## Danio rerio scamp1 (Secretory carrier-associated membrane protein)

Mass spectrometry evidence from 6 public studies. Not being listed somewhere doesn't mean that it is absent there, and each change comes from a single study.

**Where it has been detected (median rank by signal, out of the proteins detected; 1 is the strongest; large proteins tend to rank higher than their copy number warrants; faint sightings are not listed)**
  atrium | #820 of 5300 (1 study)
  ventricle | #940 of 5000 (1 study)
  telencephalon | #390 of 700 (1 study)
  PAC2 cells | #1400 of 6400 (1 study)
  endothelial cells | #1100 of 2000 (1 study)
  eye | #1500 of 2700 (1 study)
  larval trunk | #2900 of 5700 (1 study)